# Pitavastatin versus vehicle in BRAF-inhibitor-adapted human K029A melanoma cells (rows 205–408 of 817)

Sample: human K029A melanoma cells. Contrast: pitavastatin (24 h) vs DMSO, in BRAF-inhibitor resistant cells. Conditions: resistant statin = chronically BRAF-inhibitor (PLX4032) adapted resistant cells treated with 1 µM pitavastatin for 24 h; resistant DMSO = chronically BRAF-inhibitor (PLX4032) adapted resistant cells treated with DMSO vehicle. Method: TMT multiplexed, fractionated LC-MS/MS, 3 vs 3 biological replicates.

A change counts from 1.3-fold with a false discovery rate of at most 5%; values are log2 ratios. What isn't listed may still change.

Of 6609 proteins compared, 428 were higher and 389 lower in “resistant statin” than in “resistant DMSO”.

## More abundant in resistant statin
{"Gene name": "ATP9A", "Protein": "Probable phospholipid-transporting ATPase IIA", "Log2 ratio": "+0.8", "Same direction in": "3/3"}
{"Gene name": "GPC1", "Protein": "Glypican-1", "Log2 ratio": "+0.8", "Same direction in": "3/3"}
{"Gene name": "ITGB4", "Protein": "Integrin beta-4", "Log2 ratio": "+0.8", "Same direction in": "3/3"}
{"Gene name": "B2M", "Protein": "Beta-2-microglobulin", "Log2 ratio": "+0.8", "Same direction in": "3/3"}
{"Gene name": "AEBP1", "Protein": "Adipocyte enhancer-binding protein 1", "Log2 ratio": "+0.8", "Same direction in": "3/3"}
{"Gene name": "EPHB4", "Protein": "Ephrin type-B receptor 4", "Log2 ratio": "+0.8", "Same direction in": "3/3"}
{"Gene name": "ALDH6A1", "Protein": "Methylmalonate-semialdehyde/malonate-semialdehyde dehydrogenase [acylating], mitochondrial", "Log2 ratio": "+0.8", "Same direction in": "3/3"}
{"Gene name": "ITGA6", "Protein": "Integrin alpha-6", "Log2 ratio": "+0.8", "Same direction in": "3/3"}
{"Gene name": "IGSF3", "Protein": "Immunoglobulin superfamily member 3", "Log2 ratio": "+0.8", "Same direction in": "3/3"}
{"Gene name": "DPY30", "Protein": "Protein dpy-30 homolog", "Log2 ratio": "+0.8", "Same direction in": "3/3"}
{"Gene name": "TRPV4", "Protein": "Transient receptor potential cation channel subfamily V member 4", "Log2 ratio": "+0.8", "Same direction in": "3/3"}
{"Gene name": "ITGA5", "Protein": "Integrin alpha-5", "Log2 ratio": "+0.8", "Same direction in": "3/3"}
{"Gene name": "LHFPL2", "Protein": "LHFPL tetraspan subfamily member 2 protein", "Log2 ratio": "+0.8", "Same direction in": "3/3"}
{"Gene name": "ATP2B4", "Protein": "Plasma membrane calcium-transporting ATPase 4", "Log2 ratio": "+0.8", "Same direction in": "3/3"}
{"Gene name": "ZC3HAV1", "Protein": "Zinc finger CCCH-type antiviral protein 1", "Log2 ratio": "+0.8", "Same direction in": "3/3"}
{"Gene name": "TMEM132A", "Protein": "Transmembrane protein 132A", "Log2 ratio": "+0.8", "Same direction in": "3/3"}
{"Gene name": "FAT1", "Protein": "Protocadherin Fat 1", "Log2 ratio": "+0.8", "Same direction in": "3/3"}
{"Gene name": "B4GALT5", "Protein": "Beta-1,4-galactosyltransferase 5", "Log2 ratio": "+0.8", "Same direction in": "3/3"}
{"Gene name": "L1CAM", "Protein": "Neural cell adhesion molecule L1", "Log2 ratio": "+0.8", "Same direction in": "3/3"}
{"Gene name": "CD109", "Protein": "CD109 antigen", "Log2 ratio": "+0.7", "Same direction in": "3/3"}
{"Gene name": "PLP1", "Protein": "Myelin proteolipid protein", "Log2 ratio": "+0.7", "Same direction in": "3/3"}
{"Gene name": "SEMA3A", "Protein": "Semaphorin-3A", "Log2 ratio": "+0.7", "Same direction in": "3/3"}
{"Gene name": "CALU", "Protein": "Calumenin", "Log2 ratio": "+0.7", "Same direction in": "3/3"}
{"Gene name": "TIMM9", "Protein": "Mitochondrial import inner membrane translocase subunit Tim9", "Log2 ratio": "+0.7", "Same direction in": "3/3"}
{"Gene name": "MAN1B1", "Protein": "Endoplasmic reticulum mannosyl-oligosaccharide 1,2-alpha-mannosidase", "Log2 ratio": "+0.7", "Same direction in": "3/3"}
{"Gene name": "TPPP", "Protein": "Tubulin polymerization-promoting protein", "Log2 ratio": "+0.7", "Same direction in": "3/3"}
{"Gene name": "ITGB3", "Protein": "Integrin beta-3", "Log2 ratio": "+0.7", "Same direction in": "3/3"}
{"Gene name": "SOX5", "Protein": "Transcription factor SOX-5", "Log2 ratio": "+0.7", "Same direction in": "3/3"}
{"Gene name": "SLC38A2", "Protein": "Sodium-coupled neutral amino acid symporter 2", "Log2 ratio": "+0.7", "Same direction in": "3/3"}
{"Gene name": "LRP1", "Protein": "Prolow-density lipoprotein receptor-related protein 1", "Log2 ratio": "+0.7", "Same direction in": "3/3"}
{"Gene name": "PTGFRN", "Protein": "Prostaglandin F2 receptor negative regulator", "Log2 ratio": "+0.7", "Same direction in": "3/3"}
{"Gene name": "CDKN1A", "Protein": "Cyclin-dependent kinase inhibitor 1", "Log2 ratio": "+0.7", "Same direction in": "3/3"}
{"Gene name": "IFRD1", "Protein": "Interferon-related developmental regulator 1", "Log2 ratio": "+0.7", "Same direction in": "3/3"}
{"Gene name": "PTMS", "Protein": "Parathymosin", "Log2 ratio": "+0.7", "Same direction in": "3/3"}
{"Gene name": "LDLR", "Protein": "Low-density lipoprotein receptor", "Log2 ratio": "+0.7", "Same direction in": "3/3"}
{"Gene name": "MMP14", "Protein": "Matrix metalloproteinase-14", "Log2 ratio": "+0.7", "Same direction in": "3/3"}
{"Gene name": "RHOA", "Protein": "Transforming protein RhoA", "Log2 ratio": "+0.7", "Same direction in": "3/3"}
{"Gene name": "LOXL4", "Protein": "Lysyl oxidase homolog 4", "Log2 ratio": "+0.7", "Same direction in": "3/3"}
{"Gene name": "FZD7", "Protein": "Frizzled-7", "Log2 ratio": "+0.7", "Same direction in": "3/3"}
{"Gene name": "PIP4P2", "Protein": "Type 2 phosphatidylinositol 4,5-bisphosphate 4-phosphatase", "Log2 ratio": "+0.7", "Same direction in": "3/3"}
{"Gene name": "BANF1", "Protein": "Barrier-to-autointegration factor", "Log2 ratio": "+0.7", "Same direction in": "3/3"}
{"Gene name": "MLANA", "Protein": "Melanoma antigen recognized by T-cells 1", "Log2 ratio": "+0.7", "Same direction in": "3/3"}
{"Gene name": "ITGB8", "Protein": "Integrin beta-8", "Log2 ratio": "+0.7", "Same direction in": "3/3"}
{"Gene name": "INPP5F", "Protein": "Phosphatidylinositide phosphatase SAC2", "Log2 ratio": "+0.7", "Same direction in": "3/3"}
{"Gene name": "CAPS", "Protein": "Calcyphosin", "Log2 ratio": "+0.7", "Same direction in": "3/3"}
{"Gene name": "ERBB2", "Protein": "Receptor tyrosine-protein kinase erbB-2", "Log2 ratio": "+0.7", "Same direction in": "3/3"}
{"Gene name": "ADAM10", "Protein": "Disintegrin and metalloproteinase domain-containing protein 10", "Log2 ratio": "+0.7", "Same direction in": "3/3"}
{"Gene name": "FARP1", "Protein": "FERM, ARHGEF and pleckstrin domain-containing protein 1", "Log2 ratio": "+0.7", "Same direction in": "3/3"}
{"Gene name": "FAM114A1", "Protein": "Protein NOXP20", "Log2 ratio": "+0.7", "Same direction in": "3/3"}
{"Gene name": "SLC38A10", "Protein": "Solute carrier family 38 member 10", "Log2 ratio": "+0.7", "Same direction in": "3/3"}
{"Gene name": "SLC17A5", "Protein": "Sialin", "Log2 ratio": "+0.7", "Same direction in": "3/3"}
{"Gene name": "PAPSS2", "Protein": "Bifunctional 3'-phosphoadenosine 5'-phosphosulfate synthase 2", "Log2 ratio": "+0.7", "Same direction in": "3/3"}
{"Gene name": "C4BPA", "Protein": "C4b-binding protein alpha chain", "Log2 ratio": "+0.7", "Same direction in": "3/3"}
{"Gene name": "MYO1G", "Protein": "Unconventional myosin-Ig", "Log2 ratio": "+0.7", "Same direction in": "3/3"}
{"Gene name": "NRP1", "Protein": "Neuropilin-1", "Log2 ratio": "+0.7", "Same direction in": "3/3"}
{"Gene name": "PC", "Protein": "Pyruvate carboxylase, mitochondrial", "Log2 ratio": "+0.7", "Same direction in": "3/3"}
{"Gene name": "KRAS", "Protein": "GTPase KRas", "Log2 ratio": "+0.7", "Same direction in": "3/3"}
{"Gene name": "ICAM1", "Protein": "Intercellular adhesion molecule 1", "Log2 ratio": "+0.7", "Same direction in": "3/3"}
{"Gene name": "LOXL2", "Protein": "Lysyl oxidase homolog 2", "Log2 ratio": "+0.7", "Same direction in": "3/3"}
{"Gene name": "EPHA7", "Protein": "Ephrin type-A receptor 7", "Log2 ratio": "+0.7", "Same direction in": "3/3"}
{"Gene name": "MXRA7", "Protein": "HBV PreS1-transactivated protein 1", "Log2 ratio": "+0.7", "Same direction in": "3/3"}
{"Gene name": "NDRG1", "Protein": "Protein NDRG1", "Log2 ratio": "+0.7", "Same direction in": "3/3"}
{"Gene name": "ITGAV", "Protein": "Integrin alpha-V", "Log2 ratio": "+0.7", "Same direction in": "3/3"}
{"Gene name": "CD55", "Protein": "Complement decay-accelerating factor", "Log2 ratio": "+0.6", "Same direction in": "3/3"}
{"Gene name": "ANK3", "Protein": "Ankyrin-3", "Log2 ratio": "+0.6", "Same direction in": "3/3"}
{"Gene name": "ADGRG6", "Protein": "Adhesion G-protein coupled receptor G6", "Log2 ratio": "+0.6", "Same direction in": "3/3"}
{"Gene name": "ALDH1L2", "Protein": "Mitochondrial 10-formyltetrahydrofolate dehydrogenase", "Log2 ratio": "+0.6", "Same direction in": "3/3"}
{"Gene name": "ARFGEF1", "Protein": "Brefeldin A-inhibited guanine nucleotide-exchange protein 1", "Log2 ratio": "+0.6", "Same direction in": "3/3"}
{"Gene name": "CYP27A1", "Protein": "Sterol 26-hydroxylase, mitochondrial", "Log2 ratio": "+0.6", "Same direction in": "3/3"}
{"Gene name": "P4HA2", "Protein": "Prolyl 4-hydroxylase subunit alpha-2", "Log2 ratio": "+0.6", "Same direction in": "3/3"}
{"Gene name": "RNF13", "Protein": "E3 ubiquitin-protein ligase RNF13", "Log2 ratio": "+0.6", "Same direction in": "3/3"}
{"Gene name": "S100A3", "Protein": "Protein S100-A3", "Log2 ratio": "+0.6", "Same direction in": "3/3"}
{"Gene name": "MARCKS", "Protein": "Myristoylated alanine-rich C-kinase substrate", "Log2 ratio": "+0.6", "Same direction in": "3/3"}
{"Gene name": "UXS1", "Protein": "UDP-glucuronic acid decarboxylase 1", "Log2 ratio": "+0.6", "Same direction in": "3/3"}
{"Gene name": "B4GALNT1", "Protein": "Beta-1,4 N-acetylgalactosaminyltransferase 1", "Log2 ratio": "+0.6", "Same direction in": "3/3"}
{"Gene name": "HLA-C", "Protein": "HLA class I histocompatibility antigen, C alpha chain", "Log2 ratio": "+0.6", "Same direction in": "3/3"}
{"Gene name": "CD9", "Protein": "Tetraspanin", "Log2 ratio": "+0.6", "Same direction in": "3/3"}
{"Gene name": "PRNP", "Protein": "Major prion protein", "Log2 ratio": "+0.6", "Same direction in": "3/3"}
{"Gene name": "SLC11A2", "Protein": "Natural resistance-associated macrophage protein 2", "Log2 ratio": "+0.6", "Same direction in": "3/3"}
{"Gene name": "RERE", "Protein": "Arginine-glutamic acid dipeptide repeats protein", "Log2 ratio": "+0.6", "Same direction in": "3/3"}
{"Gene name": "GNE", "Protein": "Bifunctional UDP-N-acetylglucosamine 2-epimerase/N-acetylmannosamine kinase", "Log2 ratio": "+0.6", "Same direction in": "3/3"}
{"Gene name": "TANC2", "Protein": "Protein TANC2", "Log2 ratio": "+0.6", "Same direction in": "3/3"}
{"Gene name": "SDF4", "Protein": "45 kDa calcium-binding protein", "Log2 ratio": "+0.6", "Same direction in": "3/3"}
{"Gene name": "ITGA1", "Protein": "Integrin alpha-1", "Log2 ratio": "+0.6", "Same direction in": "3/3"}
{"Gene name": "ENG", "Protein": "Endoglin", "Log2 ratio": "+0.6", "Same direction in": "3/3"}
{"Gene name": "DKK1", "Protein": "Dickkopf-related protein 1", "Log2 ratio": "+0.6", "Same direction in": "3/3"}
{"Gene name": "KDM4B", "Protein": "Lysine-specific demethylase 4B", "Log2 ratio": "+0.6", "Same direction in": "3/3"}
{"Gene name": "APOBEC3G", "Protein": "DNA dC->dU-editing enzyme APOBEC-3G", "Log2 ratio": "+0.6", "Same direction in": "3/3"}
{"Gene name": "SOX6", "Protein": "Transcription factor SOX-6", "Log2 ratio": "+0.6", "Same direction in": "3/3"}
{"Gene name": "CDH13", "Protein": "Cadherin-13", "Log2 ratio": "+0.6", "Same direction in": "3/3"}
{"Gene name": "PLD3", "Protein": "5'-3' exonuclease PLD3", "Log2 ratio": "+0.6", "Same direction in": "3/3"}
{"Gene name": "MRPL34", "Protein": "39S ribosomal protein L34, mitochondrial", "Log2 ratio": "+0.6", "Same direction in": "3/3"}
{"Gene name": "HLA-F", "Protein": "HLA class I histocompatibility antigen, alpha chain F", "Log2 ratio": "+0.6", "Same direction in": "3/3"}
{"Gene name": "RETREG1", "Protein": "Reticulophagy regulator 1", "Log2 ratio": "+0.6", "Same direction in": "3/3"}
{"Gene name": "SLC4A2", "Protein": "Anion exchange protein 2", "Log2 ratio": "+0.6", "Same direction in": "3/3"}
{"Gene name": "RCAN3", "Protein": "Calcipressin-3", "Log2 ratio": "+0.6", "Same direction in": "3/3"}
{"Gene name": "SLC5A3", "Protein": "Sodium/myo-inositol cotransporter", "Log2 ratio": "+0.6", "Same direction in": "3/3"}
{"Gene name": "HSPA13", "Protein": "Heat shock 70 kDa protein 13", "Log2 ratio": "+0.6", "Same direction in": "3/3"}
{"Gene name": "MVP", "Protein": "Major vault protein", "Log2 ratio": "+0.6", "Same direction in": "3/3"}
{"Gene name": "HLA-B", "Protein": "HLA class I histocompatibility antigen, B alpha chain", "Log2 ratio": "+0.6", "Same direction in": "3/3"}
{"Gene name": "INSR", "Protein": "Insulin receptor", "Log2 ratio": "+0.6", "Same direction in": "3/3"}
{"Gene name": "HEBP2", "Protein": "Heme-binding protein 2", "Log2 ratio": "+0.6", "Same direction in": "3/3"}

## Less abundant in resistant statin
{"Gene": "NDC80", "Name": "Kinetochore protein NDC80 homolog", "Log2 ratio": -0.7, "Same direction in": "3/3"}
{"Gene": "CDCA2", "Name": "Cell division cycle-associated protein 2", "Log2 ratio": -0.7, "Same direction in": "3/3"}
{"Gene": "CCNE2", "Name": "G1/S-specific cyclin-E2", "Log2 ratio": -0.7, "Same direction in": "3/3"}
{"Gene": "CTNNAL1", "Name": "Alpha-catulin", "Log2 ratio": -0.7, "Same direction in": "3/3"}
{"Gene": "INCENP", "Name": "Inner centromere protein", "Log2 ratio": -0.7, "Same direction in": "3/3"}
{"Gene": "TYMS", "Name": "Thymidylate synthase", "Log2 ratio": -0.7, "Same direction in": "3/3"}
{"Gene": "MPRIP", "Name": "Myosin phosphatase Rho-interacting protein", "Log2 ratio": -0.7, "Same direction in": "3/3"}
{"Gene": "MB21D2", "Name": "Nucleotidyltransferase MB21D2", "Log2 ratio": -0.7, "Same direction in": "3/3"}
{"Gene": "UCK2", "Name": "Uridine-cytidine kinase 2", "Log2 ratio": -0.7, "Same direction in": "3/3"}
{"Gene": "CKS1B", "Name": "Cyclin-dependent kinases regulatory subunit 1", "Log2 ratio": -0.7, "Same direction in": "3/3"}
{"Gene": "VMA21", "Name": "Vacuolar ATPase assembly integral membrane protein VMA21", "Log2 ratio": -0.7, "Same direction in": "3/3"}
{"Gene": "DDX11", "Name": "ATP-dependent DNA helicase DDX11", "Log2 ratio": -0.7, "Same direction in": "3/3"}
{"Gene": "SNAPC1", "Name": "snRNA-activating protein complex subunit 1", "Log2 ratio": -0.7, "Same direction in": "3/3"}
{"Gene": "CNN3", "Name": "Calponin-3", "Log2 ratio": -0.7, "Same direction in": "3/3"}
{"Gene": "TPX2", "Name": "Targeting protein for Xklp2", "Log2 ratio": -0.7, "Same direction in": "3/3"}
{"Gene": "MAD2L1", "Name": "Mitotic spindle assembly checkpoint protein MAD2A", "Log2 ratio": -0.7, "Same direction in": "3/3"}
{"Gene": "CDK4", "Name": "Cyclin-dependent kinase 4", "Log2 ratio": -0.7, "Same direction in": "3/3"}
{"Gene": "CDCA8", "Name": "Borealin", "Log2 ratio": -0.7, "Same direction in": "3/3"}
{"Gene": "ATAD2", "Name": "ATPase family AAA domain-containing protein 2", "Log2 ratio": -0.7, "Same direction in": "3/3"}
{"Gene": "NUF2", "Name": "Kinetochore protein Nuf2", "Log2 ratio": -0.7, "Same direction in": "3/3"}
{"Gene": "HELLS", "Name": "Helicase, lymphoid-specific, isoform CRA_b", "Log2 ratio": -0.7, "Same direction in": "3/3"}
{"Gene": "BRCA1", "Name": "Breast cancer type 1 susceptibility protein", "Log2 ratio": -0.7, "Same direction in": "3/3"}
{"Gene": "STXBP6", "Name": "Syntaxin-binding protein 6", "Log2 ratio": -0.7, "Same direction in": "3/3"}
{"Gene": "NKX2-5", "Name": "Homeobox protein Nkx-2.5", "Log2 ratio": -0.7, "Same direction in": "3/3"}
{"Gene": "MIS18BP1", "Name": "Mis18-binding protein 1", "Log2 ratio": -0.7, "Same direction in": "3/3"}
{"Gene": "FOXC2", "Name": "Forkhead box protein C2", "Log2 ratio": -0.7, "Same direction in": "3/3"}
{"Gene": "PDE1C", "Name": "Dual specificity calcium/calmodulin-dependent 3',5'-cyclic nucleotide phosphodiesterase 1C", "Log2 ratio": -0.7, "Same direction in": "3/3"}
{"Gene": "RAD51", "Name": "DNA repair protein RAD51 homolog 1", "Log2 ratio": -0.7, "Same direction in": "3/3"}
{"Gene": "RHOG", "Name": "Rho-related GTP-binding protein RhoG", "Log2 ratio": -0.7, "Same direction in": "3/3"}
{"Gene": "RAB8A", "Name": "Ras-related protein Rab-8A", "Log2 ratio": -0.6, "Same direction in": "3/3"}
{"Gene": "CCDC14", "Name": "Coiled-coil domain-containing protein 14", "Log2 ratio": -0.6, "Same direction in": "3/3"}
{"Gene": "DTWD1", "Name": "tRNA-uridine aminocarboxypropyltransferase 1", "Log2 ratio": -0.6, "Same direction in": "3/3"}
{"Gene": "RAP2B", "Name": "Ras-related protein Rap-2b", "Log2 ratio": -0.6, "Same direction in": "3/3"}
{"Gene": "GTSE1", "Name": "G2 and S phase-expressed protein 1", "Log2 ratio": -0.6, "Same direction in": "3/3"}
{"Gene": "NUSAP1", "Name": "Nucleolar and spindle-associated protein 1", "Log2 ratio": -0.6, "Same direction in": "3/3"}
{"Gene": "TUT1", "Name": "Speckle targeted PIP5K1A-regulated poly(A) polymerase", "Log2 ratio": -0.6, "Same direction in": "3/3"}
{"Gene": "PRIM1", "Name": "DNA primase small subunit", "Log2 ratio": -0.6, "Same direction in": "3/3"}
{"Gene": "WDR76", "Name": "WD repeat-containing protein 76", "Log2 ratio": -0.6, "Same direction in": "3/3"}
{"Gene": "KNL1", "Name": "Outer kinetochore KNL1 complex subunit KNL1", "Log2 ratio": -0.6, "Same direction in": "3/3"}
{"Gene": "WEE1", "Name": "Wee1-like protein kinase", "Log2 ratio": -0.6, "Same direction in": "3/3"}
{"Gene": "GNAI3", "Name": "Guanine nucleotide-binding protein G(i) subunit alpha-3", "Log2 ratio": -0.6, "Same direction in": "3/3"}
{"Gene": "MAGEA3", "Name": "Melanoma-associated antigen 3", "Log2 ratio": -0.6, "Same direction in": "3/3"}
{"Gene": "BUD23", "Name": "18S rRNA (guanine-N(7))-methyltransferase", "Log2 ratio": -0.6, "Same direction in": "3/3"}
{"Gene": "SPC25", "Name": "Kinetochore protein Spc25", "Log2 ratio": -0.6, "Same direction in": "3/3"}
{"Gene": "TPM2", "Name": "Tropomyosin beta chain", "Log2 ratio": -0.6, "Same direction in": "3/3"}
{"Gene": "XAGE1A", "Name": "X antigen family member 1", "Log2 ratio": -0.6, "Same direction in": "3/3"}
{"Gene": "TUBE1", "Name": "Tubulin epsilon chain", "Log2 ratio": -0.6, "Same direction in": "3/3"}
{"Gene": "SGO2", "Name": "Shugoshin 2", "Log2 ratio": -0.6, "Same direction in": "3/3"}
{"Gene": "MCL1", "Name": "Induced myeloid leukemia cell differentiation protein Mcl-1", "Log2 ratio": -0.6, "Same direction in": "3/3"}
{"Gene": "ALKBH2", "Name": "DNA oxidative demethylase ALKBH2", "Log2 ratio": -0.6, "Same direction in": "3/3"}
{"Gene": "CENPH", "Name": "Centromere protein H", "Log2 ratio": -0.6, "Same direction in": "3/3"}
{"Gene": "KIF22", "Name": "Kinesin-like protein KIF22", "Log2 ratio": -0.6, "Same direction in": "3/3"}
{"Gene": "TRAF3IP2", "Name": "E3 ubiquitin ligase TRAF3IP2", "Log2 ratio": -0.6, "Same direction in": "3/3"}
{"Gene": "ZNF91", "Name": "Zinc finger protein 91", "Log2 ratio": -0.6, "Same direction in": "3/3"}
{"Gene": "FOSL2", "Name": "Fos-related antigen 2", "Log2 ratio": -0.6, "Same direction in": "3/3"}
{"Gene": "TRHDE", "Name": "Thyrotropin-releasing hormone-degrading ectoenzyme", "Log2 ratio": -0.6, "Same direction in": "3/3"}
{"Gene": "GEN1", "Name": "Flap endonuclease GEN homolog 1", "Log2 ratio": -0.6, "Same direction in": "3/3"}
{"Gene": "NOP53", "Name": "Ribosome biogenesis protein NOP53", "Log2 ratio": -0.6, "Same direction in": "3/3"}
{"Gene": "TTLL4", "Name": "Tubulin monoglutamylase TTLL4", "Log2 ratio": -0.6, "Same direction in": "3/3"}
{"Gene": "KIF20B", "Name": "Kinesin-like protein KIF20B", "Log2 ratio": -0.6, "Same direction in": "3/3"}
{"Gene": "RAD51C", "Name": "DNA repair protein RAD51 homolog 3", "Log2 ratio": -0.6, "Same direction in": "3/3"}
{"Gene": "ZNF503", "Name": "Zinc finger protein 503", "Log2 ratio": -0.6, "Same direction in": "3/3"}
{"Gene": "PDCD2", "Name": "Programmed cell death protein 2", "Log2 ratio": -0.6, "Same direction in": "3/3"}
{"Gene": "IPPK", "Name": "Inositol-pentakisphosphate 2-kinase", "Log2 ratio": -0.6, "Same direction in": "3/3"}
{"Gene": "CCDC85C", "Name": "Coiled-coil domain-containing protein 85C", "Log2 ratio": -0.6, "Same direction in": "3/3"}
{"Gene": "ZNF507", "Name": "ZNF507 protein", "Log2 ratio": -0.6, "Same direction in": "3/3"}
{"Gene": "CENPK", "Name": "Centromere protein K", "Log2 ratio": -0.6, "Same direction in": "3/3"}
{"Gene": "DYNC2I2", "Name": "Cytoplasmic dynein 2 intermediate chain 2", "Log2 ratio": -0.6, "Same direction in": "3/3"}
{"Gene": "BNC2", "Name": "Zinc finger protein basonuclin-2", "Log2 ratio": -0.6, "Same direction in": "3/3"}
{"Gene": "HJURP", "Name": "Holliday junction recognition protein", "Log2 ratio": -0.6, "Same direction in": "3/3"}
{"Gene": "MCMBP", "Name": "Mini-chromosome maintenance complex-binding protein", "Log2 ratio": -0.6, "Same direction in": "3/3"}
{"Gene": "YRDC", "Name": "Threonylcarbamoyl-AMP synthase", "Log2 ratio": -0.6, "Same direction in": "3/3"}
{"Gene": "CUEDC2", "Name": "CUE domain-containing protein 2", "Log2 ratio": -0.6, "Same direction in": "3/3"}
{"Gene": "CNN2", "Name": "Calponin", "Log2 ratio": -0.6, "Same direction in": "3/3"}
{"Gene": "MOB1B", "Name": "MOB kinase activator 1B", "Log2 ratio": -0.6, "Same direction in": "3/3"}
{"Gene": "FBXL20", "Name": "F-box and leucine-rich repeat protein 20, isoform CRA_a", "Log2 ratio": -0.6, "Same direction in": "3/3"}
{"Gene": "CASP1", "Name": "Caspase-1", "Log2 ratio": -0.6, "Same direction in": "3/3"}
{"Gene": "MRFAP1", "Name": "MORF4 family-associated protein 1", "Log2 ratio": -0.6, "Same direction in": "3/3"}
{"Gene": "NUFIP1", "Name": "FMR1-interacting protein NUFIP1", "Log2 ratio": -0.6, "Same direction in": "3/3"}
{"Gene": "ID3", "Name": "DNA-binding protein inhibitor ID-3", "Log2 ratio": -0.6, "Same direction in": "3/3"}
{"Gene": "PIMREG", "Name": "Protein PIMREG", "Log2 ratio": -0.6, "Same direction in": "3/3"}
{"Gene": "MAP2K7", "Name": "Dual specificity mitogen-activated protein kinase kinase 7", "Log2 ratio": -0.6, "Same direction in": "3/3"}
{"Gene": "UCK1", "Name": "Uridine-cytidine kinase 1", "Log2 ratio": -0.6, "Same direction in": "3/3"}
{"Gene": "TMEM164", "Name": "Transmembrane protein 164", "Log2 ratio": -0.6, "Same direction in": "3/3"}
{"Gene": "GINS2", "Name": "DNA replication complex GINS protein PSF2", "Log2 ratio": -0.6, "Same direction in": "3/3"}
{"Gene": "NEXN", "Name": "Nexilin", "Log2 ratio": -0.6, "Same direction in": "3/3"}
{"Gene": "GINS1", "Name": "DNA replication complex GINS protein PSF1", "Log2 ratio": -0.6, "Same direction in": "3/3"}
{"Gene": "METTL2B", "Name": "tRNA N(3)-cytidine methyltransferase METTL2B", "Log2 ratio": -0.6, "Same direction in": "3/3"}
{"Gene": "FEM1A", "Name": "Protein fem-1 homolog A", "Log2 ratio": -0.6, "Same direction in": "3/3"}
{"Gene": "MAGEA6", "Name": "Melanoma-associated antigen 6", "Log2 ratio": -0.6, "Same direction in": "3/3"}
{"Gene": "TTC31", "Name": "Tetratricopeptide repeat protein 31", "Log2 ratio": -0.5, "Same direction in": "3/3"}
{"Gene": "MYBL2", "Name": "Myb-related protein B", "Log2 ratio": -0.5, "Same direction in": "3/3"}
{"Gene": "WDR54", "Name": "WD repeat-containing protein 54", "Log2 ratio": -0.5, "Same direction in": "3/3"}
{"Gene": "MCM8", "Name": "DNA helicase MCM8", "Log2 ratio": -0.5, "Same direction in": "3/3"}
{"Gene": "BIN3", "Name": "Bridging integrator 3", "Log2 ratio": -0.5, "Same direction in": "3/3"}
{"Gene": "RILPL2", "Name": "RILP-like protein 2", "Log2 ratio": -0.5, "Same direction in": "3/3"}
{"Gene": "CCNH", "Name": "Cyclin-H", "Log2 ratio": -0.5, "Same direction in": "3/3"}
{"Gene": "FPGS", "Name": "Folylpolyglutamate synthase, mitochondrial", "Log2 ratio": -0.5, "Same direction in": "3/3"}
{"Gene": "SHCBP1", "Name": "SHC SH2 domain-binding protein 1", "Log2 ratio": -0.5, "Same direction in": "3/3"}
{"Gene": "JMJD4", "Name": "2-oxoglutarate and iron-dependent oxygenase JMJD4", "Log2 ratio": -0.5, "Same direction in": "3/3"}
{"Gene": "FIGNL1", "Name": "Fidgetin-like protein 1", "Log2 ratio": -0.5, "Same direction in": "3/3"}
{"Gene": "RRM1", "Name": "Ribonucleoside-diphosphate reductase large subunit", "Log2 ratio": -0.5, "Same direction in": "3/3"}